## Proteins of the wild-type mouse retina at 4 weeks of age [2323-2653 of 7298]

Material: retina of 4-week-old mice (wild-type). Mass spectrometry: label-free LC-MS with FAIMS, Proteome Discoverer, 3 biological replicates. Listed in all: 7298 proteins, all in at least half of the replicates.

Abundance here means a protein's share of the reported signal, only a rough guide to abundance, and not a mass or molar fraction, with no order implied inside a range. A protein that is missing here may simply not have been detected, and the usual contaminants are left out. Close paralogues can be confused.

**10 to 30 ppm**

| Symbol | Description |
| --- | --- |
| A2m | Alpha-2-macroglobulin-P |
| Abca5 | Cholesterol transporter ABCA5 |
| Abca8a | ABC-type organic anion transporter ABCA8A |
| Abcb6 | ATP-binding cassette sub-family B member 6 |
| Acap2 | Arf-GAP with coiled-coil, ANK repeat and PH domain-containing protein 2 |
| Acp1 | Low molecular weight phosphotyrosine protein phosphatase |
| Acyp1 | Acylphosphatase-1 |
| Adgrl3 | Adhesion G protein-coupled receptor L3 |
| Adh1 | Alcohol dehydrogenase 1 |
| Adpgk | ADP-dependent glucokinase |
| Adss2 | Adenylosuccinate synthetase isozyme 2 |
| Agpat1 | 1-acyl-sn-glycerol-3-phosphate acyltransferase alpha |
| Aig1 | Androgen-induced gene 1 protein |
| Aldh16a1 | Aldehyde dehydrogenase family 16 member A1 |
| Aldh1a7 | Aldehyde dehydrogenase, cytosolic 1 |
| Alg11 | GDP-Man:Man(3)GlcNAc(2)-PP-Dol alpha-1,2-mannosyltransferase |
| Amfr | E3 ubiquitin-protein ligase AMFR |
| Ampd3 | AMP deaminase 3 |
| Ankmy2 | Ankyrin repeat and MYND domain-containing protein 2 |
| Ap1s2 | AP-1 complex subunit sigma-2 |
| Ap3b1 | AP-3 complex subunit beta-1 |
| Apba1 | Amyloid-beta A4 precursor protein-binding family A member 1 |
| Apip | Methylthioribulose-1-phosphate dehydratase |
| Arf6 | ADP-ribosylation factor 6 |
| Arhgef17 | Rho guanine nucleotide exchange factor 17 |
| Arl1 | ADP-ribosylation factor-like protein 1 |
| Arl8a | ADP-ribosylation factor-like protein 8A |
| Armt1 | Damage-control phosphatase ARMT1 |
| Arsb | Arylsulfatase B |
| Asah1 | Acid ceramidase |
| Ash2l | Set1/Ash2 histone methyltransferase complex subunit ASH2 |
| Bcar1 | Breast cancer anti-estrogen resistance protein 1 |
| Bclaf1 | Bcl-2-associated transcription factor 1 |
| Bles03 | UPF0696 protein C11orf68 homolog |
| Bltp1 | Bridge-like lipid transfer protein family member 1 |
| Bop1 | Ribosome biogenesis protein BOP1 |
| Brat1 | Integrator complex assembly factor BRAT1 |
| C3 | Complement C3 |
| Cacna2d4 | Voltage-dependent calcium channel subunit alpha-2/delta-4 |
| Cacnb4 | Voltage-dependent L-type calcium channel subunit beta-4 |
| Camkk1 | Calcium/calmodulin-dependent protein kinase kinase 1 |
| Capza1 | F-actin-capping protein subunit alpha-1 |
| Cbr4 | 3-oxoacyl-[acyl-carrier-protein] reductase |
| Ccdc22 | Coiled-coil domain-containing protein 22 |
| Ccnt1 | Cyclin-T1 |
| Cdh2 | Cadherin-2 |
| Cdk11b | Cyclin-dependent kinase 11B |
| Cep170b | Centrosomal protein of 170 kDa protein B |
| Cfap20 | Cilia- and flagella-associated protein 20 |
| Chat | Choline O-acetyltransferase |
| Chd8 | Chromodomain-helicase-DNA-binding protein 8 |
| Chm | Rab proteins geranylgeranyltransferase component A 1 |
| Cic | Protein capicua homolog |
| Clcc1 | Chloride channel CLIC-like protein 1 |
| Clpx | ATP-dependent clpX-like chaperone, mitochondrial |
| Clstn1 | Calsyntenin-1 |
| Cnot2 | CCR4-NOT transcription complex subunit 2 |
| Cntfr | Ciliary neurotrophic factor receptor subunit alpha |
| Cntnap1 | Contactin-associated protein 1 |
| Cntnap2 | Contactin-associated protein-like 2 |
| Cog1 | Conserved oligomeric Golgi complex subunit 1 |
| Cog4 | Conserved oligomeric Golgi complex subunit 4 |
| Cox16 | Cytochrome c oxidase assembly protein COX16 homolog, mitochondrial |
| Cpe | Carboxypeptidase E |
| Cpeb3 | Cytoplasmic polyadenylation element-binding protein 3 |
| Cpsf2 | Cleavage and polyadenylation specificity factor subunit 2 |
| Csad | Cysteine sulfinic acid decarboxylase |
| Csk | Tyrosine-protein kinase CSK |
| Csnk2b | Casein kinase II subunit beta |
| Cth | Cystathionine gamma-lyase |
| Ctif | CBP80/20-dependent translation initiation factor |
| Ctsb | Cathepsin B |
| Cul9 | Cullin-9 |
| Cwf19l1 | CWF19-like protein 1 |
| Dbnl | Drebrin-like protein |
| Ddx20 | Probable ATP-dependent RNA helicase DDX20 |
| Decr1 | 2,4-dienoyl-CoA reductase [(3E)-enoyl-CoA-producing], mitochondrial |
| Derl1 | Derlin-1 |
| Dgki | Diacylglycerol kinase iota |
| Dguok | Deoxyguanosine kinase, mitochondrial |
| Dhcr7 | 7-dehydrocholesterol reductase |
| Dhrs13 | Dehydrogenase/reductase SDR family member 13 |
| Dhrs7 | Dehydrogenase/reductase SDR family member 7 |
| Dhx8 | ATP-dependent RNA helicase DHX8 |
| Dkc1 | H/ACA ribonucleoprotein complex subunit DKC1 |
| Dnaja4 | DnaJ homolog subfamily A member 4 |
| Dnajb1 | DnaJ homolog subfamily B member 1 |
| Dnajc2 | DnaJ homolog subfamily C member 2 |
| Dop1a | Protein DOP1A |
| Dpcd | Protein DPCD |
| Dpm1 | Dolichol-phosphate mannosyltransferase subunit 1 |
| Dpp8 | Dipeptidyl peptidase 8 |
| Dpy19l1 | Protein C-mannosyl-transferase DPY19L1 |
| Drg1 | Developmentally-regulated GTP-binding protein 1 |
| Dtna | Dystrobrevin alpha |
| Dym | Dymeclin |
| Eefsec | Selenocysteine-specific elongation factor |
| Eepd1 | Endonuclease/exonuclease/phosphatase family domain-containing protein 1 |
| Eif3m | Eukaryotic translation initiation factor 3 subunit M |
| Eipr1 | EARP and GARP complex-interacting protein 1 |
| Elfn1 | Protein ELFN1 |
| Elmo2 | Engulfment and cell motility protein 2 |
| Ep300 | Histone acetyltransferase p300 |
| Eps8 | Epidermal growth factor receptor kinase substrate 8 |
| Esyt1 | Extended synaptotagmin-1 |
| Exosc3 | Exosome complex component RRP40 |
| Fah | Fumarylacetoacetase |
| Fbxo10 | F-box only protein 10 |
| Fhod3 | FH1/FH2 domain-containing protein 3 |
| Fkbp1a | Peptidyl-prolyl cis-trans isomerase FKBP1A |
| Fmn2 | Formin-2 |
| Fnbp1 | Formin-binding protein 1 |
| Fntb | Protein farnesyltransferase subunit beta |
| Frmd5 | FERM domain-containing protein 5 |
| Fundc2 | FUN14 domain-containing protein 2 |
| Fzd5 | Frizzled-5 |
| Gabbr1 | Gamma-aminobutyric acid type B receptor subunit 1 |
| Gabbr2 | Gamma-aminobutyric acid type B receptor subunit 2 |
| Gga1 | ADP-ribosylation factor-binding protein GGA1 |
| Gga3 | ADP-ribosylation factor-binding protein GGA3 |
| Gmfb | Glia maturation factor beta |
| Gmppb | Mannose-1-phosphate guanylyltransferase catalytic subunit beta |
| Gmpr2 | GMP reductase 2 |
| Gsn | Gelsolin |
| Gtf2b | Transcription initiation factor IIB |
| H3-3a | Histone H3.3 |
| Hmces | Abasic site processing protein HMCES |
| Hpf1 | Histone PARylation factor 1 |
| Hsd17b10 | 3-hydroxyacyl-CoA dehydrogenase type-2 |
| Htra2 | Serine protease HTRA2, mitochondrial |
| Htra4 | Serine protease HTRA4 |
| Ift140 | Intraflagellar transport protein 140 homolog |
| Igbp1 | Immunoglobulin-binding protein 1 |
| Inpp5a | Inositol polyphosphate-5-phosphatase A |
| Inpp5b | Type II inositol 1,4,5-trisphosphate 5-phosphatase |
| Inpp5f | Phosphatidylinositide phosphatase SAC2 |
| Ist1 | IST1 homolog |
| Isyna1 | Inositol-3-phosphate synthase 1 |
| Itgb1 | Integrin beta-1 |
| Iws1 | Protein IWS1 homolog |
| Kctd16 | BTB/POZ domain-containing protein KCTD16 |
| Kctd8 | BTB/POZ domain-containing protein KCTD8 |
| Kdsr | 3-ketodihydrosphingosine reductase |
| Klhl18 | Kelch-like protein 18 |
| Lamp1 | Lysosome-associated membrane glycoprotein 1 |
| Lemd3 | Inner nuclear membrane protein Man1 |
| Lrit1 | Leucine-rich repeat, immunoglobulin-like domain and transmembrane domain-containing protein 1 |
| Lsamp | Limbic system-associated membrane protein |
| Lss | Lanosterol synthase |
| Mad1l1 | Mitotic spindle assembly checkpoint protein MAD1 |
| Magi1 | Membrane-associated guanylate kinase, WW and PDZ domain-containing protein 1 |
| Maneal | Glycoprotein endo-alpha-1,2-mannosidase-like protein |
| Mapda | N6-Methyl-AMP deaminase |
| Mbnl2 | Muscleblind-like protein 2 |
| Mettl14 | N(6)-adenosine-methyltransferase non-catalytic subunit METTL14 |
| Mlf2 | Myeloid leukemia factor 2 |
| Mpp3 | MAGUK p55 subfamily member 3 |
| Mprip | Myosin phosphatase Rho-interacting protein |
| Mri1 | Methylthioribose-1-phosphate isomerase |
| Msh3 | DNA mismatch repair protein Msh3 |
| Mtatp6 | ATP synthase F(0) complex subunit a |
| Mtfp1 | Mitochondrial fission process protein 1 |
| Mttp | Microsomal triglyceride transfer protein large subunit |
| Myo9a | Unconventional myosin-IXa |
| Naa35 | N-alpha-acetyltransferase 35, NatC auxiliary subunit |
| Nckipsd | NCK-interacting protein with SH3 domain |
| Ncstn | Nicastrin |
| Ndufb3 | NADH dehydrogenase [ubiquinone] 1 beta subcomplex subunit 3 |
| Nelfb | Negative elongation factor B |
| Nemf | Ribosome quality control complex subunit NEMF |
| Nfs1 | Cysteine desulfurase |
| Nipsnap3b | Protein NipSnap homolog 3B |
| Nit1 | Deaminated glutathione amidase |
| Nmral1 | NmrA-like family domain-containing protein 1 |
| Npm1 | Nucleophosmin |
| Nrbp1 | Nuclear receptor-binding protein |
| Nudcd3 | NudC domain-containing protein 3 |
| Nudt3 | Diphosphoinositol polyphosphate phosphohydrolase 1 |
| Numbl | Numb-like protein |
| Ociad1 | OCIA domain-containing protein 1 |
| P4ha1 | Prolyl 4-hydroxylase subunit alpha-1 |
| Pam16 | Mitochondrial import inner membrane translocase subunit TIM16 |
| Parn | Poly(A)-specific ribonuclease PARN |
| Pccb | Propionyl-CoA carboxylase beta chain, mitochondrial |
| Pcna | Proliferating cell nuclear antigen |
| Pcyt1a | Choline-phosphate cytidylyltransferase A |
| Pde3a | cGMP-inhibited 3',5'-cyclic phosphodiesterase 3A |
| Pde4d | 3',5'-cyclic-AMP phosphodiesterase 4D |
| Pde8b | High affinity cAMP-specific and IBMX-insensitive 3',5'-cyclic phosphodiesterase 8B |
| Pdia5 | Protein disulfide-isomerase A5 |
| Pdk3 | [Pyruvate dehydrogenase (acetyl-transferring)] kinase isozyme 3, mitochondrial |
| Pdzd8 | PDZ domain-containing protein 8 |
| Pgap1 | GPI inositol-deacylase |
| Phf8 | Histone lysine demethylase PHF8 |
| Pi4kb | Phosphatidylinositol 4-kinase beta |
| Pik3r1 | Phosphatidylinositol 3-kinase regulatory subunit alpha |
| Pitpnc1 | Cytoplasmic phosphatidylinositol transfer protein 1 |
| Pkn2 | Serine/threonine-protein kinase N2 |
| Pkp4 | Plakophilin-4 |
| Pla2r1 | Secretory phospholipase A2 receptor |
| Plcb3 | 1-phosphatidylinositol 4,5-bisphosphate phosphodiesterase beta-3 |
| Plcg1 | 1-phosphatidylinositol 4,5-bisphosphate phosphodiesterase gamma-1 |
| Plcl1 | Inactive phospholipase C-like protein 1 |
| Plcxd2 | PI-PLC X domain-containing protein 2 |
| Plrg1 | Pleiotropic regulator 1 |
| Plxna4 | Plexin-A4 |
| Pmm1 | Phosphomannomutase 1 |
| Pnpla6 | Patatin-like phospholipase domain-containing protein 6 |
| Pofut2 | GDP-fucose protein O-fucosyltransferase 2 |
| Pold3 | DNA polymerase delta subunit 3 |
| Pon2 | Serum paraoxonase/arylesterase 2 |
| Ppp1r8 | Nuclear inhibitor of protein phosphatase 1 |
| Ppp2r2d | Serine/threonine-protein phosphatase 2A 55 kDa regulatory subunit B delta isoform |
| Ppp4r2 | Serine/threonine-protein phosphatase 4 regulatory subunit 2 |
| Ppp6r1 | Serine/threonine-protein phosphatase 6 regulatory subunit 1 |
| Ppt1 | Palmitoyl-protein thioesterase 1 |
| Prdm8 | PR domain zinc finger protein 8 |
| Prdx4 | Peroxiredoxin-4 |
| Prex1 | Phosphatidylinositol 3,4,5-trisphosphate-dependent Rac exchanger 1 protein |
| Prkdc | DNA-dependent protein kinase catalytic subunit |
| Prp4k | Serine/threonine-protein kinase PRP4 homolog |
| Prxl2b | Prostamide/prostaglandin F synthase |
| Psd3 | PH and SEC7 domain-containing protein 3 |
| Psph | Phosphoserine phosphatase |
| Ptcd3 | Small ribosomal subunit protein mS39 |
| Pycr2 | Pyrroline-5-carboxylate reductase 2 |
| Q6PIU9 | Uncharacterized protein FLJ45252 homolog |
| Rab12 | Ras-related protein Rab-12 |
| Rab28 | Ras-related protein Rab-28 |
| Rabgef1 | Rab5 GDP/GTP exchange factor |
| Rad23a | UV excision repair protein RAD23 homolog A |
| Ranbp1 | Ran-specific GTPase-activating protein |
| Ranbp2 | E3 SUMO-protein ligase RanBP2 |
| Ranbp9 | Ran-binding protein 9 |
| Rangap1 | Ran GTPase-activating protein 1 |
| Rasa3 | Ras GTPase-activating protein 3 |
| Rasa4 | Ras GTPase-activating protein 4 |
| Rbbp7 | Histone-binding protein RBBP7 |
| Rbx1 | E3 ubiquitin-protein ligase RBX1 |
| Rcn2 | Reticulocalbin-2 |
| Rcor3 | REST corepressor 3 |
| Rdh14 | Retinol dehydrogenase 14 |
| Ric8b | Chaperone Ric-8B |
| Rictor | Rapamycin-insensitive companion of mTOR |
| Rida | 2-iminobutanoate/2-iminopropanoate deaminase |
| Rimoc1 | RAB7A-interacting MON1-CCZ1 complex subunit 1 |
| Rims2 | Regulating synaptic membrane exocytosis protein 2 |
| Rit2 | GTP-binding protein Rit2 |
| Rngtt | mRNA-capping enzyme |
| Rprd1b | Regulation of nuclear pre-mRNA domain-containing protein 1B |
| Rps6ka4 | Ribosomal protein S6 kinase alpha-4 |
| Rpusd2 | Pseudouridylate synthase RPUSD2 |
| Rrbp1 | Ribosome-binding protein 1 |
| Rrm1 | Ribonucleoside-diphosphate reductase large subunit |
| Rsbn1 | Lysine-specific demethylase 9 |
| Sbf2 | Myotubularin-related protein 13 |
| Scyl2 | SCY1-like protein 2 |
| Serpinh1 | Serpin H1 |
| Set | Protein SET |
| Sgpp1 | Sphingosine-1-phosphate phosphatase 1 |
| Sh3pxd2b | SH3 and PX domain-containing protein 2B |
| Skic8 | Superkiller complex protein 8 |
| Slc12a6 | Solute carrier family 12 member 6 |
| Slc25a1 | Tricarboxylate transport protein, mitochondrial |
| Slc25a23 | Mitochondrial adenyl nucleotide antiporter SLC25A23 |
| Slc44a2 | Choline transporter-like protein 2 |
| Slc4a8 | Electroneutral sodium bicarbonate exchanger 1 |
| Slc7a8 | Large neutral amino acids transporter small subunit 2 |
| Smad2 | Mothers against decapentaplegic homolog 2 |
| Smarcad1 | SWI/SNF-related matrix-associated actin-dependent regulator of chromatin subfamily A containing DEAD/H box 1 |
| Smarcd2 | SWI/SNF-related matrix-associated actin-dependent regulator of chromatin subfamily D member 2 |
| Smurf1 | E3 ubiquitin-protein ligase SMURF1 |
| Snrpe | Small nuclear ribonucleoprotein E |
| Snx5 | Sorting nexin-5 |
| Spart | Spartin |
| Spon1 | Spondin-1 |
| Ssr4 | Translocon-associated protein subunit delta |
| Stag1 | Cohesin subunit SA-1 |
| Stam | Signal transducing adapter molecule 1 |
| Stxbp3 | Syntaxin-binding protein 3 |
| Tars2 | Threonine--tRNA ligase, mitochondrial |
| Tbcel | Tubulin-specific chaperone cofactor E-like protein |
| Tbl1x | F-box-like/WD repeat-containing protein TBL1X |
| Tex264 | Testis-expressed protein 264 homolog |
| Thy1 | Thy-1 membrane glycoprotein |
| Tial1 | Nucleolysin TIAR |
| Tm9sf4 | Transmembrane 9 superfamily member 4 |
| Tmco1 | Calcium load-activated calcium channel |
| Tmem231 | Transmembrane protein 231 |
| Tmem41b | Transmembrane protein 41B |
| Tnks1bp1 | 182 kDa tankyrase-1-binding protein |
| Toe1 | Target of EGR1 protein 1 |
| Tpp1 | Tripeptidyl-peptidase 1 |
| Tprg1l | Tumor protein p63-regulated gene 1-like protein |
| Trim32 | E3 ubiquitin-protein ligase TRIM32 |
| Trim33 | E3 ubiquitin-protein ligase TRIM33 |
| Trmt6 | tRNA (adenine(58)-N(1))-methyltransferase non-catalytic subunit TRM6 |
| Tsc2 | Tuberin |
| Tspan7 | Tetraspanin-7 |
| Tubgcp3 | Gamma-tubulin complex component 3 |
| Tut7 | Terminal uridylyltransferase 7 |
| Txnrd2 | Thioredoxin reductase 2, mitochondrial |
| Tyw5 | tRNA wybutosine-synthesizing protein 5 |
| Ubac2 | Ubiquitin-associated domain-containing protein 2 |
| Ubap2l | Ubiquitin-associated protein 2-like |
| Ube2k | Ubiquitin-conjugating enzyme E2 K |
| Ube2l3 | Ubiquitin-conjugating enzyme E2 L3 |
| Ubr3 | E3 ubiquitin-protein ligase UBR3 |
| Ufc1 | Ubiquitin-fold modifier-conjugating enzyme 1 |
| Ufd1 | Ubiquitin recognition factor in ER-associated degradation protein 1 |
| Usp21 | Ubiquitin carboxyl-terminal hydrolase 21 |
| Usp24 | Ubiquitin carboxyl-terminal hydrolase 24 |
| Usp8 | Ubiquitin carboxyl-terminal hydrolase 8 |
| Uvssa | UV-stimulated scaffold protein A |
| Vps41 | Vacuolar protein sorting-associated protein 41 homolog |
| Vps8 | Vacuolar protein sorting-associated protein 8 homolog |
| Wasf3 | Actin-binding protein WASF3 |
| Wdr26 | WD repeat-containing protein 26 |
| Wdr5 | WD repeat-containing protein 5 |
| Wdr54 | WD repeat-containing protein 54 |
| Wdr77 | Methylosome protein WDR77 |
| Wwox | WW domain-containing oxidoreductase |
| Xpo4 | Exportin-4 |
| Yipf5 | Protein YIPF5 |
| Ythdf1 | YTH domain-containing family protein 1 |
| Zer1 | Protein zer-1 homolog |
| Zfp91 | E3 ubiquitin-protein ligase ZFP91 |
| Zfr | Zinc finger RNA-binding protein |
| Zfyve1 | Zinc finger FYVE domain-containing protein 1 |
| Znfx1 | NFX1-type zinc finger-containing protein 1 |
| Zyg11b | Protein zyg-11 homolog B |